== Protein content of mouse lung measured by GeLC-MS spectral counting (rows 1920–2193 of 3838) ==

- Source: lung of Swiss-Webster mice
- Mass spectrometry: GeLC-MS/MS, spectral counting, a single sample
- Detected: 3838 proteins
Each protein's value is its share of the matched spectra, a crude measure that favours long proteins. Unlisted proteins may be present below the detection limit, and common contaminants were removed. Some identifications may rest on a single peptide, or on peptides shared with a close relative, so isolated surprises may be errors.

symbol	protein_id	name	amount (ppm)
Igh-6	IPI00177214	Ig mu chain C region membrane-bound form	110
Plod2	Q9R0B9	Procollagen-lysine,2-oxoglutarate 5-dioxygenase 2	110
Prkag1	O54950	5'-AMP-activated protein kinase subunit gamma-1	110
Msh6	P54276	DNA mismatch repair protein Msh6	110
Chchd3	Q9CRB9	MICOS complex subunit Mic19	110
Rtn3	Q9ES97	Reticulon-3	110
Hectd3	Q3U487	E3 ubiquitin-protein ligase HECTD3	110
Wasl	Q91YD9	Actin nucleation-promoting factor WASL	110
Hdgfrp2	IPI00116442	Hepatoma-derived growth factor-related protein 2	110
Nfkb1	P25799	Nuclear factor NF-kappa-B p105 subunit	110
Ilf3	Q9Z1X4	Interleukin enhancer-binding factor 3	110
Snx9	Q91VH2	Sorting nexin-9	110
Ambp	Q07456	Protein AMBP	110
Tmed3	Q78IS1	Transmembrane emp24 domain-containing protein 3	110
Pla2r1	Q62028	Secretory phospholipase A2 receptor	110
Casp3	P70677	Caspase-3	110
Clptm1	Q8VBZ3	Putative lipid scramblase CLPTM1	100
Gm11518	IPI00122421	60S ribosomal protein L27	100
Bak1	O08734	Bcl-2 homologous antagonist/killer	100
H2afx	IPI00230264	Histone H2A.x	100
Tpd52	Q62393	Tumor protein D52	100
Abca1	P41233	Phospholipid-transporting ATPase ABCA1	100
Atp13a1	Q9EPE9	Endoplasmic reticulum transmembrane helix translocase	100
Cyp20a1	Q8BKE6	Cytochrome P450 20A1	100
Osbpl8	B9EJ86	Oxysterol-binding protein-related protein 8	100
Es22	IPI00131216	Liver carboxylesterase 22	100
Smek1	IPI00469933	Serine/threonine-protein phosphatase 4 regulatory subunit 3A	100
Fetub	Q9QXC1	Fetuin-B	100
Wdr81	Q5ND34	WD repeat-containing protein 81	100
Ilf2	Q9CXY6	Interleukin enhancer-binding factor 2	100
Cdk6	Q64261	Cyclin-dependent kinase 6	100
Ppp3cb	P48453	Serine/threonine-protein phosphatase 2B catalytic subunit beta isoform	100
Hp1bp3	Q3TEA8	Heterochromatin protein 1-binding protein 3	100
Ighg1	IPI00308213	Ig gamma-1 chain C region, membrane-bound form	100
Stim1	P70302	Stromal interaction molecule 1	100
Cul4b	A2A432	Cullin-4B	100
Scpep1	Q920A5	Retinoid-inducible serine carboxypeptidase	100
Tomm40	Q9QYA2	Mitochondrial import receptor subunit TOM40 homolog	100
Ndufs4	Q9CXZ1	NADH dehydrogenase [ubiquinone] iron-sulfur protein 4, mitochondrial	100
Smarcc2	Q6PDG5	SWI/SNF complex subunit SMARCC2	100
Napg	Q9CWZ7	Gamma-soluble NSF attachment protein	100
Echdc3	Q9D7J9	Enoyl-CoA hydratase domain-containing protein 3, mitochondrial	100
Gstt2	Q61133	Glutathione S-transferase theta-2	100
Plcl1	Q3USB7	Inactive phospholipase C-like protein 1	100
Tanc1	Q0VGY8	Protein TANC1	100
Mat2a	Q3THS6	S-adenosylmethionine synthase isoform type-2	100
Srpr	IPI00119695	Signal recognition particle receptor subunit alpha	100
Cox5a	P12787	Cytochrome c oxidase subunit 5A, mitochondrial	100
Hnrnph1	O35737	Heterogeneous nuclear ribonucleoprotein H	100
Ndufb11	O09111	NADH dehydrogenase [ubiquinone] 1 beta subcomplex subunit 11, mitochondrial	100
Bzw1	Q9CQC6	eIF5-mimic protein 2	100
Ndufs8	Q8K3J1	NADH dehydrogenase [ubiquinone] iron-sulfur protein 8, mitochondrial	100
Ppp5c	Q60676	Serine/threonine-protein phosphatase 5	100
Cd2ap	Q9JLQ0	CD2-associated protein	100
Rela	Q04207	Transcription factor p65	100
Pdgfra	P26618	Platelet-derived growth factor receptor alpha	100
Lin7c	O88952	Protein lin-7 homolog C	100
LOC100039215	IPI00137296	Translin-associated protein X	100
Cand2	Q6ZQ73	Cullin-associated NEDD8-dissociated protein 2	100
Gamt	O35969	Guanidinoacetate N-methyltransferase	100
Ptpn1	P35821	Tyrosine-protein phosphatase non-receptor type 1	100
H2-L	P01897	H-2 class I histocompatibility antigen, L-D alpha chain	100
2410015M20Rik	IPI00153792	Protein QIL1	100
Rasip1	Q3U0S6	Ras-interacting protein 1	100
Tie1	Q06806	Tyrosine-protein kinase receptor Tie-1	100
Slc12a7	Q9WVL3	Solute carrier family 12 member 7	100
Rnf123	Q5XPI3	E3 ubiquitin-protein ligase RNF123	100
Larp1	Q6ZQ58	La-related protein 1	100
Ppap2a	IPI00223459	Lipid phosphate phosphohydrolase 1	100
Dock2	Q8C3J5	Dedicator of cytokinesis protein 2	100
Nf1	Q04690	Neurofibromin	100
Gss	P51855	Glutathione synthetase	100
Abcb1a	P21447	ATP-dependent translocase ABCB1	100
Lrrfip1	Q3UZ39	Leucine-rich repeat flightless-interacting protein 1	100
Atp2b3	IPI00265299	plasma membrane calcium ATPase 3	100
Gm11273	IPI00116154	cytochrome c oxidase, subunit Vb	100
Mxra7	Q9CZH7	Matrix-remodeling-associated protein 7	100
Prkci	Q62074	Protein kinase C iota type	100
Rap2a	Q80ZJ1	Ras-related protein Rap-2a	100
Ppfia1	IPI00896602	Liprin-alpha 1	100
Ddef2	IPI00355808	Arf-GAP with SH3 domain, ANK repeat and PH domain-containing protein 2	100
Zfr	O88532	Zinc finger RNA-binding protein	100
LOC100044212	IPI00658782	guanylate cyclase 1, soluble, alpha 2	100
0610037L13Rik	IPI00120915	UPF0587 protein C1orf123 homolog	100
Pafah1b3	Q61205	Platelet-activating factor acetylhydrolase IB subunit alpha1	100
Armc10	Q9D0L7	Armadillo repeat-containing protein 10	100
Unc84b	IPI00460291	Putative uncharacterized protein	100
Faf2	Q3TDN2	FAS-associated factor 2	100
Wdr61	IPI00112320	WD repeat-containing protein 61	100
Eif2a	Q8BJW6	Eukaryotic translation initiation factor 2A	100
Ncald	Q91X97	Neurocalcin-delta	100
Aox1	O54754	Aldehyde oxidase 1	100
Gfap	P03995	Glial fibrillary acidic protein	100
Skiv2l2	IPI00113134	Superkiller viralicidic activity 2-like 2	100
1110067D22Rik	IPI00124501	Galectin-related protein A	100
Fbln1	Q08879	Fibulin-1	100
Trappc5	Q9CQA1	Trafficking protein particle complex subunit 5	100
Sephs1	Q8BH69	Selenide, water dikinase 1	100
Pin1	Q9QUR7	Peptidyl-prolyl cis-trans isomerase NIMA-interacting 1	100
Hint2	Q9D0S9	Adenosine 5'-monophosphoramidase HINT2	100
Snx6	Q6P8X1	Sorting nexin-6	100
Mtap7d1	IPI00282957	MAP7 domain-containing protein 1	100
Kdelr1	Q99JH8	ER lumen protein-retaining receptor 1	100
Ubl4	IPI00471341	Ubiquitin-like protein 4A	100
Rqcd1	IPI00123602	Cell differentiation protein RCD1 homolog	100
Ptprj	Q64455	Receptor-type tyrosine-protein phosphatase eta	100
Ppp6c	Q9CQR6	Serine/threonine-protein phosphatase 6 catalytic subunit	100
H2-Ke6	IPI00115598	Estradiol 17-beta-dehydrogenase 8	100
Aldh16a1	Q571I9	Aldehyde dehydrogenase family 16 member A1	100
Hspa1l	P16627	Heat shock 70 kDa protein 1-like	100
Sec63	Q8VHE0	Translocation protein SEC63 homolog	100
Hdac1	O09106	Histone deacetylase 1	100
2610018G03Rik	IPI00115494	Serine/threonine-protein kinase MST4	100
Ccdc22	Q9JIG7	Coiled-coil domain-containing protein 22	100
Nit1	Q8VDK1	Deaminated glutathione amidase	100
Strn4	P58404	Striatin-4	100
Sdf2l1	Q9ESP1	Stromal cell-derived factor 2-like protein 1	100
Fis1	Q9CQ92	Mitochondrial fission 1 protein	100
Cstb	Q62426	Cystatin-B	100
Slco2a1	Q9EPT5	Solute carrier organic anion transporter family member 2A1	100
Ccdc93	Q7TQK5	Coiled-coil domain-containing protein 93	100
Gm6158	IPI00461674	similar to hCG1782167	100
Rbm8a	Q9CWZ3	RNA-binding protein 8A	100
Eif2s2	Q99L45	Eukaryotic translation initiation factor 2 subunit 2	100
Mapk8ip3	Q9ESN9	C-Jun-amino-terminal kinase-interacting protein 3	100
Col4a1	P02463	Collagen alpha-1(IV) chain	100
Gm11223	IPI00475138	similar to Pr22 isoform 1	100
Heatr5a	Q5PRF0	HEAT repeat-containing protein 5A	100
Tbc1d9b	Q5SVR0	TBC1 domain family member 9B	100
Ear3	O35290	Eosinophil cationic-type ribonuclease 3	100
Ddx19a	Q61655	ATP-dependent RNA helicase DDX19A	100
Dock8	Q8C147	Dedicator of cytokinesis protein 8	100
Eif1a	Q60872	Eukaryotic translation initiation factor 1A	100
Tor1b	Q9ER41	Torsin-1B	100
Tpr	F6ZDS4	Nucleoprotein TPR	100
Clec3b	P43025	Tetranectin	94
Tubb2c	IPI00169463	Tubulin beta-2C chain	94
Sash1	P59808	SAM and SH3 domain-containing protein 1	94
Cul2	Q9D4H8	Cullin-2	94
Tnc	Q80YX1	Tenascin	94
Tbc1d15	Q9CXF4	TBC1 domain family member 15	94
Nudcd2	Q9CQ48	NudC domain-containing protein 2	94
Exoc6b	A6H5Z3	Exocyst complex component 6B	94
Pddc1	IPI00224733	Parkinson disease 7 domain-containing protein 1	94
Nedd8	P29595	Ubiquitin-like protein NEDD8	94
D15Ertd621e	IPI00377732	Protein FAM91A1	94
Rdh11	Q9QYF1	Retinol dehydrogenase 11	94
Mmrn2	A6H6E2	Multimerin-2	94
Polr2b	Q8CFI7	DNA-directed RNA polymerase II subunit RPB2	94
Msrb3	Q8BU85	Methionine-R-sulfoxide reductase B3, mitochondrial	94
Eef1a2	P62631	Elongation factor 1-alpha 2	94
5730469M10Rik	IPI00187272	Uncharacterized protein C10orf58 homolog	94
Tmem111	IPI00116077	Transmembrane protein 111	94
Wars2	Q9CYK1	Tryptophan--tRNA ligase, mitochondrial	94
Cpox	P36552	Oxygen-dependent coproporphyrinogen-III oxidase, mitochondrial	94
Nucb2	P81117	Nucleobindin-2	94
Rptor	Q8K4Q0	Regulatory-associated protein of mTOR	94
Ugdh	O70475	UDP-glucose 6-dehydrogenase	94
Ramp2	Q9WUP0	Receptor activity-modifying protein 2	94
Rangap1	P46061	Ran GTPase-activating protein 1	94
Gusb	P12265	Beta-glucuronidase	94
Cdv3	Q4VAA2	Protein CDV3	94
Peci	IPI00322931	Putative uncharacterized protein	94
Ubqln2	Q9QZM0	Ubiquilin-2	94
Slc38a10	Q5I012	Solute carrier family 38 member 10	94
Nebl	IPI00751806	Nebulette	94
Mcf2l	Q64096	Guanine nucleotide exchange factor DBS	94
Akr7a5	IPI00331490	Aflatoxin B1 aldehyde reductase member 2	94
Ddx3x	Q62167	ATP-dependent RNA helicase DDX3X	94
Slc1a5	P51912	Neutral amino acid transporter B(0)	94
Camk1	Q91YS8	Calcium/calmodulin-dependent protein kinase type 1	94
2400003C14Rik	IPI00109389	IST1 homolog	94
Hsdl1	Q8BTX9	Inactive hydroxysteroid dehydrogenase-like protein 1	94
Actr1b	Q8R5C5	Beta-centractin	94
Nek7	Q9ES74	Serine/threonine-protein kinase Nek7	94
Commd2	Q8BXC6	COMM domain-containing protein 2	94
Gm9026	IPI00134097	hypothetical protein	94
Csnk1a1	Q8BK63	Casein kinase I isoform alpha	94
Elavl1	P70372	ELAV-like protein 1	94
Epb4.1l5	IPI00116447	Band 4.1-like protein 5	94
Ogfr	Q99PG2	Opioid growth factor receptor	94
Endod1	Q8C522	Endonuclease domain-containing 1 protein	94
2310022B05Rik	IPI00225267	Uncharacterized protein C1orf198 homolog	94
Chmp4b	Q9D8B3	Charged multivesicular body protein 4b	94
Rb1cc1	Q9ESK9	RB1-inducible coiled-coil protein 1	94
Mtap1s	IPI00223621	Microtubule-associated protein 1S	94
Nt5c3	IPI00187512	Cytosolic 5'-nucleotidase 3	94
Apaf1	O88879	Apoptotic protease-activating factor 1	94
Ruvbl2	Q9WTM5	RuvB-like 2	94
Gm10333	IPI00124149	Nuclear transport factor 2	94
Efnb1	P52795	Ephrin-B1	94
Tmem30a	Q8VEK0	Cell cycle control protein 50A	94
Prkab1	Q9R078	5'-AMP-activated protein kinase subunit beta-1	94
Pdcl3	Q8BVF2	Phosducin-like protein 3	94
Stard10	Q9JMD3	START domain-containing protein 10	94
M6pr	P24668	Cation-dependent mannose-6-phosphate receptor	94
Gale	Q8R059	UDP-glucose 4-epimerase	94
AW549877	IPI00395060	UPF0600 protein C5orf51 homolog	94
Slfn5	Q8CBA2	Schlafen family member 5	94
Slc25a24	Q8BMD8	Mitochondrial adenyl nucleotide antiporter SLC25A24	94
Slc4a2	P13808	Anion exchange protein 2	94
Psmd4	O35226	26S proteasome non-ATPase regulatory subunit 4	94
Ap1s1	P61967	AP-1 complex subunit sigma-1A	94
Nudt2	P56380	Bis(5'-nucleosyl)-tetraphosphatase [asymmetrical]	94
Nudt16	Q6P3D0	U8 snoRNA-decapping enzyme	94
Eef1e1	Q9D1M4	Eukaryotic translation elongation factor 1 epsilon-1	94
Neo1	P97798	Neogenin	94
Camp	P51437	Cathelicidin antimicrobial peptide	94
LOC100045866	IPI00323130	Transcription elongation factor B polypeptide 1	94
Nagk	Q9QZ08	N-acetyl-D-glucosamine kinase	94
Clpp	O88696	ATP-dependent Clp protease proteolytic subunit, mitochondrial	94
Dazap1	Q9JII5	DAZ-associated protein 1	94
Sar1b	Q9CQC9	Small COPII coat GTPase SAR1B	94
Btaf1	IPI00676717	TBP-associated factor 170	94
Impdh2	P24547	Inosine-5'-monophosphate dehydrogenase 2	94
Pik3c2a	Q61194	Phosphatidylinositol 4-phosphate 3-kinase C2 domain-containing subunit alpha	94
Scamp1	Q8K021	Secretory carrier-associated membrane protein 1	94
Tmem109	Q3UBX0	Voltage-gated monoatomic cation channel TMEM109	94
Epb4.1l3	IPI00125501	Band 4.1-like protein 3	94
Sptlc2	P97363	Serine palmitoyltransferase 2	94
2610301F02Rik	IPI00222928	Putative uncharacterized protein	94
Taok3	Q8BYC6	Serine/threonine-protein kinase TAO3	94
Fam114a1	Q9D281	Protein Noxp20	94
B230120H23Rik	IPI00265705	Mitogen-activated protein kinase kinase kinase MLT	94
Arhgef6	Q8K4I3	Rho guanine nucleotide exchange factor 6	94
Ass1	P16460	Argininosuccinate synthase	94
Gapdhs	Q64467	Glyceraldehyde-3-phosphate dehydrogenase, testis-specific	94
Srrt	Q99MR6	Serrate RNA effector molecule homolog	94
Prps1	Q9D7G0	Ribose-phosphate pyrophosphokinase 1	94
Pepd	Q11136	Xaa-Pro dipeptidase	94
Sparcl1	P70663	SPARC-like protein 1	94
Cyb5r1	Q9DB73	NADH-cytochrome b5 reductase 1	94
Epcam	Q99JW5	Epithelial cell adhesion molecule	94
2610034B18Rik	IPI00461011	UPF0552 protein C15orf38 homolog	94
Myl3	P09542	Myosin light chain 3	94
A230067G21Rik	IPI00756343	250 kDa substrate of Akt	94
Apoo	Q9DCZ4	MICOS complex subunit Mic26	94
Crym	O54983	Ketimine reductase mu-crystallin	94
Rai14	Q9EP71	Ankycorbin	94
Sorcs2	Q9EPR5	VPS10 domain-containing receptor SorCS2	94
Cops2	P61202	COP9 signalosome complex subunit 2	94
Hspbp1	Q99P31	Hsp70-binding protein 1	94
Aoc3	O70423	Amine oxidase [copper-containing] 3	94
Sdccag1	IPI00227669	Serologically defined colon cancer antigen 1 homolog	94
Plscr3	Q9JIZ9	Phospholipid scramblase 3	94
Col4a3bp	IPI00111167	Collagen type IV alpha-3-binding protein	94
Mcts1	Q9DB27	Malignant T-cell-amplified sequence 1	94
Hspa12a	Q8K0U4	Heat shock 70 kDa protein 12A	94
Pltp	P55065	Phospholipid transfer protein	94
Lactb2	Q99KR3	Endoribonuclease LACTB2	94
Fmnl2	A2APV2	Formin-like protein 2	94
Polr2a	P08775	DNA-directed RNA polymerase II subunit RPB1	94
Cmbl	Q8R1G2	Carboxymethylenebutenolidase homolog	94
Acot13	Q9CQR4	Acyl-coenzyme A thioesterase 13	94
Me2	Q99KE1	NAD-dependent malic enzyme, mitochondrial	94
Slc43a3	A2AVZ9	Equilibrative nucleobase transporter 1	85
Txndc17	Q9CQM5	Thioredoxin domain-containing protein 17	85
Mtap1a	IPI00408909	Microtubule-associated protein 1A	85
Tpk1	Q9R0M5	Thiamine pyrophosphokinase 1	85
LOC633677	IPI00673707	Glutamyl-prolyl-tRNA synthetase	85
Aprt	P08030	Adenine phosphoribosyltransferase	85
Brp44	IPI00131896	Brain protein 44	85
H2-K1	IPI00110806	42 kDa protein	85
Adcy9	P51830	Adenylate cyclase type 9	85
Cmpk2	Q3U5Q7	UMP-CMP kinase 2, mitochondrial	85
Vps4b	P46467	Vacuolar protein sorting-associated protein 4B	85
Bag3	Q9JLV1	BAG family molecular chaperone regulator 3	85
Parp4	E9PYK3	Protein mono-ADP-ribosyltransferase PARP4	85
Lipe	P54310	Hormone-sensitive lipase	85
LOC100044843	IPI00756750	UPF0518 protein FAM160B1	85
Echdc1	Q9D9V3	Ethylmalonyl-CoA decarboxylase	85
Atg2a	Q6P4T0	Autophagy-related protein 2 homolog A	85
Dab2	P98078	Disabled homolog 2	85
Cept1	Q8BGS7	Choline/ethanolaminephosphotransferase 1	85